# CLPB3 (ClpB chaperone, Hsp100 family___(1 of 1) PTHR11638//PTHR11638:SF121 - ATP-DEPENDENT CLP PROTEASE // CHAPERONE PROTEIN CLPB3, CHLOROPLASTIC), Chlamydomonas reinhardtii

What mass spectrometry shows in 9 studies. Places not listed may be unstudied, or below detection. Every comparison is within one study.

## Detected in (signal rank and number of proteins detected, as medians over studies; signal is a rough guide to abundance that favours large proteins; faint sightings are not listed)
  cultured cells; no. 420 of 2000 (7 studies, 150 to 880)

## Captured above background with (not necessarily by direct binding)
  HA-tagged uS3 pull-down (chloramphenicol) vs wild-type untagged control pull-down [anti-HA pull-downs from Chlamydomonas reinhardtii cells]: 14× (n=3)
  VIPP1-TurboID pull-down vs mCherry-TurboID, both after 2 mM H2O2 for 4 h, with added biotin [streptavidin pull-downs of biotinylated proteins from Chlamydomonas reinhardtii UVM4 cells]: 9× (n=3)
  VIPP2-TurboID pull-down vs mCherry-TurboID, both after 2 mM H2O2 for 4 h, with added biotin [streptavidin pull-downs of biotinylated proteins from Chlamydomonas reinhardtii UVM4 cells]: 3.7× (n=3)